Title: Caenorhabditis elegans CHImaeriN (Rac-GTPase-activating protein) homolog (chin-1)

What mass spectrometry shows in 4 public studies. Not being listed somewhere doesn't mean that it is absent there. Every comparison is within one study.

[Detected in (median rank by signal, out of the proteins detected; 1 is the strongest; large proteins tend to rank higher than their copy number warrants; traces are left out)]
* whole body	#3200 of 5200 (2 studies, 3100 to 3300)
* whole animal	#3500 of 6000 (1 study)

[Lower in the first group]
* insoluble fraction of lysate from non-synchronized hsp-17 deletion Caenorhabditis elegans heated at 37 °C; added Sip1 vs no added chaperone: 1.8× (n=4)